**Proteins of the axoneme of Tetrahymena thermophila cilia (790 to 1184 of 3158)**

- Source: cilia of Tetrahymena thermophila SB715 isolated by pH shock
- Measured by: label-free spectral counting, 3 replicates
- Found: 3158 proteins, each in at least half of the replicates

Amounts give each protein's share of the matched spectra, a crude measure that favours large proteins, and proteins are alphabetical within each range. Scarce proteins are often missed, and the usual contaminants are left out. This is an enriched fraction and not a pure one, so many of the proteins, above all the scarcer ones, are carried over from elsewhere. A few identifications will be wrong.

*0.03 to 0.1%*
Gene or accession	Protein name
CAGE2	
CCF12	
CDC55	
CEN1	
CFAP77-2	
CNPL1	
CSN1	
DRH19	
DYH33	
ERF1	
GPM1	
H4	
KDF3	
LRCC-1	
MRNO36	
MRNO51	
MYCBP	
RPL35	
RPS14	
THB1	
TTHERM_00011880	Dpy-30 motif protein
TTHERM_00029960	Transmembrane protein
TTHERM_000300119	Trichohyalin-plectin-homology domain-containing protein
TTHERM_00047700	Ubiquitinyl hydrolase 1 (EC 3.4.19.12) protein deubiquitination
TTHERM_000680599	Uncharacterized protein
TTHERM_00071090	Kinesin motor catalytic domain protein microtubule-based movement
TTHERM_00079200	Oxidoreductase (Short-chain dehydrogenase family)
TTHERM_00080030	Heat shock protein HSP90 protein folding
TTHERM_00091540	Uncharacterized protein
TTHERM_001232262	EF-hand calcium-binding domain protein
TTHERM_00136060	Protein phosphatase 4 regulatory subunit 1, putative
TTHERM_00142420	Thioredoxin glutathione reductase cell redox homeostasis
TTHERM_00145010	Uncharacterized protein
TTHERM_00146410	Elongation factor Tu protein
TTHERM_00194530	Ribosomal protein S18 translation
TTHERM_00204140	Uncharacterized protein
TTHERM_00220690	Glycosyl hydrolase family 31 protein carbohydrate metabolic process
TTHERM_00220800	Uncharacterized protein
TTHERM_00221090	Tetratricopeptide repeat protein
TTHERM_00227770	Eukaryotic translation initiation factor 5A positive regulation of translational elongation
TTHERM_00266610	E1-E2 ATPase family protein
TTHERM_00277470	Acetyl-CoA acetyltransferase
TTHERM_00295170	Thioredoxin-dependent peroxide reductase
TTHERM_00316360	Developmentally-regulated GTP-binding protein
TTHERM_00344030	NAD-dependent isocitrate dehydrogenase
TTHERM_00354710	E3 UFM1-protein ligase 1-like N-terminal domain-containing protein
TTHERM_00418290	Phosphoserine transaminase (EC 2.6.1.52) L-serine biosynthetic process
TTHERM_00420290	Uncharacterized protein
TTHERM_00433450	Uncharacterized protein
TTHERM_00463450	Serine hydroxymethyltransferase (EC 2.1.2.1) glycine biosynthetic process from serine
TTHERM_00494849	Uncharacterized protein
TTHERM_00499590	Rhodanese-like domain protein
TTHERM_00537300	Ribose-phosphate pyrophosphokinase nucleoside metabolic process
TTHERM_00540420	Cyclic nucleotide-binding domain protein
TTHERM_00550810	Uncharacterized protein
TTHERM_00563950	Arrestin
TTHERM_00564090	Dpy-30 motif protein
TTHERM_00594110	Dienelactone hydrolase family protein
TTHERM_00624430	Methionine aminopeptidase 2 (MAP 2) (MetAP 2) (EC 3.4.11.18) (Peptidase M) protein initiator methionine removal
TTHERM_00636870	Uncharacterized protein
TTHERM_00647339	Uncharacterized protein
TTHERM_00648930	Translation initiation factor, putative
TTHERM_00653940	Eukaryotic translation initiation factor 3 subunit H (eIF3h) formation of cytoplasmic translation initiation complex
TTHERM_00656120	Troponin C
TTHERM_00659010	NAD/NADP octopine/nopaline dehydrogenase, alpha-helical domain protein
TTHERM_00670910	Tetratricopeptide repeat protein
TTHERM_00688410	Uncharacterized protein
TTHERM_00695880	Tetratricopeptide repeat protein
TTHERM_00713380	ABC-2 family transporter protein
TTHERM_00716090	Uncharacterized protein
TTHERM_00732510	Uncharacterized protein
TTHERM_00780510	Calcium-translocating P-type ATPase, PMCA-type protein
TTHERM_00787250	Glutamate dehydrogenase cellular amino acid metabolic process
TTHERM_00918510	Ribosomal protein L7/L12 carboxy-terminal domain protein translation
TTHERM_00938880	Casein kinase I (EC 2.7.11.1)
TTHERM_00991630	Uncharacterized protein
TTHERM_01085680	Oxidoreductase, short chain dehydrogenase/reductase family protein
TTHERM_01243470	Mif4g domain protein
TTHERM_01276340	Uncharacterized protein
TTHERM_01344710	Calmodulin-domain kinase
TTHERM_01345760	ADP-ribosylation factor(Arf)/Arf-like (ARL) small GTPase family protein positive regulation of microtubule polymerization
USPfamily-19	
XRN3	

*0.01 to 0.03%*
Gene or accession	Name
AAP7	
AOS2	
APG1	
APM2	
ARF1	
ARP2	
BBC39	
BBC49	
BBS2	
BBS9	
C4orf22	
CARS	
CCF9	
CDC14�	
CFAP36-2	
CMBL	
COPB2	
COPS3	
CRN1	
CYC16	
DLEC1	
DPY30-2	
DRH12	
DRH14	
DYH31	
DYN2	
DYNLRB1	
DYNLT1/3-1	
EFhand-7	
EOA1	
FAM183	
FARS	
GPM2	
GRL4	
GRL5	
H2AX	
H2B1	
HECTfamily	
HIB1	
IFT20	
IGR3	
KET2	
LC4A	
LC7B	
LMLN	
LRCC34	
LRRC51	
MBD1	
MRPL17	
MRPL3	
NMD3	
NOT1	
NRK34	
ODAD3-1	
PACRG-4	
PRKACA-2	
PRP8	
PSMA3	
PSMA5	
PSMB5	
PSMD12	
PSMD8	
Q22R86	Dynein light chain microtubule-based process
RPB2	
RPL14	
RPL24	
RPL36	
RPL36A	
RPS20	
RRP5	
SEC23	
SLP1	
SOD1/3	
SPEF1	
SPI1	
SQS1	
TCTEX1D1	
TTC19	
TTHERM_000028549	Ribonucleoside-diphosphate reductase (EC 1.17.4.1) DNA replication
TTHERM_000113219	F-actin-capping protein subunit alpha barbed-end actin filament capping
TTHERM_000121009	c-Myc-binding protein, putative
TTHERM_00013070	Ribosomal death-associated protein
TTHERM_00013530	C1q domain-containing protein
TTHERM_00028530	Zinc-binding dehydrogenase family oxidoreductase
TTHERM_00030260	Divergent AAA domain protein
TTHERM_000335759	Zinc MYND domain protein
TTHERM_00039210	Vesicle-fusing ATPase (EC 3.6.4.6) protein transport
TTHERM_00041580	Uncharacterized protein
TTHERM_00043800	Sperm-tail PG-rich repeat protein
TTHERM_00046440	TraB family protein
TTHERM_00046530	cGMP-dependent protein kinase (EC 2.7.11.12)
TTHERM_00047660	Thioredoxin glutathione reductase cell redox homeostasis
TTHERM_00049040	Transmembrane protein, putative
TTHERM_00052470	AMP-dependent synthetase/ligase
TTHERM_000530149	Glycerol-3-phosphate dehydrogenase
TTHERM_00055990	Enoyl-CoA hydratase/isomerase
TTHERM_00068120	Uncharacterized protein
TTHERM_000691151	Ubiquitin carboxyl-terminal hydrolase family protein
TTHERM_000702269	Beige/BEACH domain protein
TTHERM_00073200	Sec23/Sec24 trunk domain protein endoplasmic reticulum to Golgi vesicle-mediated transport
TTHERM_00077450	Glycoprotein
TTHERM_000785910	Cation channel family transporter
TTHERM_00079090	IBR domain protein
TTHERM_00079540	Succinate--CoA ligase
TTHERM_00079820	Centrosomal protein, putative" single strand break repair
TTHERM_00082250	Uncharacterized protein
TTHERM_00082260	Dpy-30 motif protein
TTHERM_00083300	Cullin family protein ubiquitin-dependent protein catabolic process
TTHERM_00083450	Sperm-tail PG-rich repeat protein
TTHERM_000849319	Transmembrane protein
TTHERM_00085240	Uncharacterized protein
TTHERM_00088050	Methylcrotonyl-CoA carboxylase beta chain, putative
TTHERM_00091490	Tetratricopeptide repeat protein
TTHERM_00091750	Uncharacterized protein
TTHERM_00101340	WD domain, G-beta repeat protein
TTHERM_00101470	Uncharacterized protein
TTHERM_00112800	Serine/threonine-protein phosphatase (EC 3.1.3.16)
TTHERM_00125210	Uncharacterized protein
TTHERM_001293241	Uncharacterized protein
TTHERM_00134870	Sperm-tail PG-rich repeat protein
TTHERM_00137520	Oxygen-in-dependent coproporphyrinogen III family protein, putative
TTHERM_00138170	AmmeMemoRadiSam system protein B
TTHERM_00140940	Class I/II aminotransferase biosynthetic process
TTHERM_00145230	Zinc-binding dehydrogenase family oxidoreductase
TTHERM_00145260	Galactokinase galactose metabolic process
TTHERM_00146220	Uncharacterized protein
TTHERM_00147640	Signal recognition particle subunit SRP72 SRP-dependent cotranslational protein targeting to membrane
TTHERM_00149290	Domain found in IF2B/IF5 protein
TTHERM_00155370	Leishmanolysin peptidase
TTHERM_00160960	39-S ribosomal protein L47 translation
TTHERM_00161260	V-type proton ATPase subunit H
TTHERM_00161500	Uncharacterized protein
TTHERM_00171630	Riboflavin kinase (EC 2.7.1.26) FMN biosynthetic process
TTHERM_00185490	Transmembrane protein, putative
TTHERM_00187270	AMP-binding enzyme family protein
TTHERM_00188670	Clavaminate synthase-like protein, putative
TTHERM_00189160	Uncharacterized protein
TTHERM_00190760	Uncharacterized protein
TTHERM_00190800	Choline/ethanolamine kinase
TTHERM_00196350	PCI-domain protein
TTHERM_00196470	Lebercilin domain-containing protein
TTHERM_00218270	START domain protein
TTHERM_00219330	Leishmanolysin peptidase
TTHERM_00241700	Iron-sulfur subunit of complex II (EC 1.3.5.1) tricarboxylic acid cycle
TTHERM_00241740	Thioredoxin glycerol ether metabolic process
TTHERM_00243990	C2 domain protein
TTHERM_00248450	Oxysterol-binding protein lipid transport
TTHERM_00255620	Cyclic nucleotide-binding domain protein
TTHERM_00261860	Uncharacterized protein
TTHERM_00266279	IQ calmodulin-binding motif protein
TTHERM_00274520	Aldo/keto reductase family oxidoreductase
TTHERM_00279780	Dual specificity phosphatase domain protein
TTHERM_00283790	Sec1 family protein vesicle-mediated transport
TTHERM_00283850	Uncharacterized protein
TTHERM_00285560	Uncharacterized protein
TTHERM_00285620	NAC domain protein
TTHERM_00294930	Transmembrane protein, putative
TTHERM_00297130	Uncharacterized protein
TTHERM_00299570	Pyridine nucleotide-disulfide oxidoreductase
TTHERM_00312650	Uncharacterized protein
TTHERM_00316290	Uncharacterized protein
TTHERM_00327060	Uncharacterized protein
TTHERM_00332200	FAD linked oxidase family protein
TTHERM_00339690	Sperm-tail PG-rich repeat protein
TTHERM_00343440	YTH domain-containing protein
TTHERM_00347980	Adenylate/guanylate cyclase domain protein cyclic nucleotide biosynthetic process
TTHERM_00349080	Uncharacterized protein
TTHERM_00361399	Fatty-acid amide hydrolase
TTHERM_00361490	Transmembrane protein, putative
TTHERM_00370710	Acyl-coenzyme A oxidase fatty acid beta-oxidation
TTHERM_00377310	Calcium/calmodulin-dependent kinase
TTHERM_00377330	Pre-mRNA-processing factor 39
TTHERM_00378620	Cytochrome C oxidase subunit Vb protein
TTHERM_00382330	Uncharacterized protein
TTHERM_00387010	Uncharacterized protein
TTHERM_00392900	Uncharacterized protein
TTHERM_00393090	Uncharacterized protein
TTHERM_00408760	Ubiquitin carboxyl-terminal hydrolase (EC 3.4.19.12) protein deubiquitination
TTHERM_00419800	SIT4 phosphatase-associated protein regulation of phosphoprotein phosphatase activity
TTHERM_00420700	Kinesin-like protein microtubule-based movement
TTHERM_00424720	FAD-dependent pyridine nucleotide-disulfide oxidoreductase, putative
TTHERM_00426310	Chaperone DnaJ
TTHERM_00429910	CTP:phosphoethanolamine cytidylyltransferase (EC 2.7.7.14) phosphatidylethanolamine biosynthetic process
TTHERM_00430010	EF-hand protein
TTHERM_00433480	WD domain, G-beta repeat protein
TTHERM_00441970	Probable UDP-N-acetylglucosamine--peptide N-acetylglucosaminyltransferase SPINDLY gibberellic acid mediated signaling pathway
TTHERM_00442600	Uncharacterized protein
TTHERM_00442920	Kinase domain protein
TTHERM_00444710	Uncharacterized protein
TTHERM_00444800	Uncharacterized protein
TTHERM_00444850	Electron transfer flavoprotein-ubiquinone oxidoreductase (ETF-QO) (EC 1.5.5.1)
TTHERM_00448660	Kinase domain protein
TTHERM_00448720	Uncharacterized protein
TTHERM_00455570	C2 domain protein
TTHERM_00456850	cAMP-dependent kinase, regulatory protein
TTHERM_00471510	SNF7 family protein vacuolar transport
TTHERM_00486060	Kinesin motor catalytic domain protein microtubule-based movement
TTHERM_00486990	Methyltransferase domain protein methylation
TTHERM_00487140	60S ribosomal protein L28
TTHERM_00497600	EF-hand pair protein
TTHERM_00498230	DOMON domain protein
TTHERM_00499500	Uncharacterized protein
TTHERM_00515210	Ferric reductase-like transmembrane component family protein
TTHERM_00522430	Calcium-translocating P-type ATPase, PMCA-type protein
TTHERM_00525160	Uncharacterized protein
TTHERM_00526310	Aldo/keto reductase family oxidoreductase
TTHERM_00526449	Aldo/keto reductase family oxidoreductase potassium ion transport
TTHERM_00526930	NADH dehydrogenase [ubiquinone] iron-sulfur protein 4, mitochondrial" electron transport chain
TTHERM_00530060	Peptidase c14 caspase catalytic subunit p20, putative
TTHERM_00532180	Kelch motif protein
TTHERM_00532790	ABC transporter family protein
TTHERM_00532840	Ubiquitin-conjugating enzyme
TTHERM_00535210	Uncharacterized protein
TTHERM_00537400	Uncharacterized protein
TTHERM_00540090	Kinase domain protein, putative
TTHERM_00540260	MFS transporter
TTHERM_00554350	WD40 domain protein
TTHERM_00558030	Uncharacterized protein
TTHERM_00558300	Cystathionine beta-synthase (EC 4.2.1.22) cysteine biosynthetic process from serine
TTHERM_00558370	Thioredoxin-like protein
TTHERM_00558500	GAF domain protein, putative
TTHERM_00561490	Uncharacterized protein
TTHERM_00561730	DUF4200 domain-containing protein
TTHERM_00564510	Uncharacterized protein
TTHERM_00568030	Uncharacterized protein
TTHERM_00571770	Uncharacterized protein
TTHERM_00572140	Uncharacterized protein
TTHERM_00575580	Uncharacterized protein
TTHERM_00578550	Transmembrane protein, putative
TTHERM_00578720	Kinase domain protein
TTHERM_00579060	Peptidase M1 family aminopeptidase
TTHERM_00581490	Lipoprotein, putative
TTHERM_00585240	Uncharacterized protein
TTHERM_00586710	Acyl-coenzyme A oxidase fatty acid beta-oxidation
TTHERM_00589960	Calmodulin-domain kinase
TTHERM_00600709	Eukaryotic translation initiation factor 3 subunit E
TTHERM_00614840	Uncharacterized protein
TTHERM_00621310	Uncharacterized protein
TTHERM_00637490	NOL1/NOP2/sun family RNA methylase, putative" ribosome biogenesis
TTHERM_00644710	Uncharacterized protein
TTHERM_00647220	Spermine/spermidine synthase spermidine biosynthetic process
TTHERM_00658730	Cyclic nucleotide-monophosphate-binding domain protein
TTHERM_00659130	Defective in cullin neddylation protein
TTHERM_00666570	1,4-alpha-glucan branching enzyme (EC 2.4.1.18)" glycogen biosynthetic process
TTHERM_00670660	Serine/Threonine kinase domain protein
TTHERM_00678360	AMP-binding enzyme family protein
TTHERM_00681790	Uncharacterized protein
TTHERM_00684770	Uncharacterized protein
TTHERM_00685980	Uncharacterized protein
TTHERM_00687260	Uncharacterized protein
TTHERM_00688500	Calcium-transporting ATPase (EC 7.2.2.10)
TTHERM_00691900	EF hand protein
TTHERM_00691940	Dual-specificity kinase domain protein
TTHERM_00705050	Nascent polypeptide-associated complex subunit beta
TTHERM_00713140	Translationally-controlled tumor-like protein
TTHERM_00713470	2-oxoglutarate/malate carrier protein transmembrane transport
TTHERM_00726480	Serine/Threonine kinase domain protein
TTHERM_00727630	Adenylate kinase
TTHERM_00753340	PPPDE peptidase domain protein
TTHERM_00760390	Kelch motif protein
TTHERM_00760510	WD domain, G-beta repeat protein
TTHERM_00772010	Uncharacterized protein
TTHERM_00772060	Eukaryotic translation initiation factor 5B (Translation initiation factor IF-2)
TTHERM_00773430	Uncharacterized protein
TTHERM_00773760	EF hand protein
TTHERM_00781030	Guanylate kinase (EC 2.7.4.8)
TTHERM_00784430	F-actin-capping protein subunit beta actin cytoskeleton organization
TTHERM_00785860	Uncharacterized protein
TTHERM_00790800	Uncharacterized protein
TTHERM_00790950	Uncharacterized protein
TTHERM_00794540	Dihydrolipoamide acetyltransferase component of pyruvate dehydrogenase complex (EC 2.3.1.-)
TTHERM_00804750	Serine/threonine-protein phosphatase (EC 3.1.3.16) calcineurin-mediated signaling
TTHERM_00820680	Uncharacterized protein
TTHERM_00823690	EF hand protein
TTHERM_00823930	EF-hand protein
TTHERM_00826840	Peptidase M16 inactive domain protein proteolysis
TTHERM_00835010	Dpy-30 motif protein
TTHERM_00835120	Uncharacterized protein
TTHERM_00849320	ADP-ribosylation factor(Arf)/Arf-like (Arl) small GTPase family protein intracellular protein transport
TTHERM_00856500	Plant dual-specificity MAP kinase kinase family domain protein
TTHERM_00895580	LA motif RNA-binding domain protein
TTHERM_00895970	Adenosine/AMP deaminase
TTHERM_00899480	Serine/Threonine kinase domain protein
TTHERM_00899550	WD40 repeat protein
TTHERM_00927250	Oxidoreductase, short chain dehydrogenase/reductase family protein
TTHERM_00933080	EF hand protein
TTHERM_00939100	Uncharacterized protein
TTHERM_00954240	Dynein 18 kDa light chain
TTHERM_00969600	Serine/Threonine kinase domain protein
TTHERM_00985010	Uncharacterized protein
TTHERM_01016130	Uncharacterized protein
TTHERM_01021920	Uncharacterized protein
TTHERM_01049320	Ornithine aminotransferase (EC 2.6.1.13) L-proline biosynthetic process
TTHERM_01052900	Uncharacterized protein
TTHERM_01054220	Ribosomal protein translation
TTHERM_01071490	Serine/Threonine kinase domain protein
TTHERM_01093500	Profilin
TTHERM_01099110	Uncharacterized protein
TTHERM_01107480	Class I/II aminotransferase biosynthetic process
TTHERM_01194660	Elongation factor G, mitochondrial (EF-Gmt) (Elongation factor G 1, mitochondrial) (mEF-G 1) (Elongation factor G1)" mitochondrial translational elongation
TTHERM_01287980	Phosphonopyruvate decarboxylase organic phosphonate biosynthetic process
TTHERM_01298450	Uncharacterized protein
TTHERM_01345800	Casein kinase II alpha subunit
TTP95	
UBA15	
UBXN2A/B	
USPfamily-16	
USPfamily-26	
VMA10	
VMA4	
VMA8	
XRN1	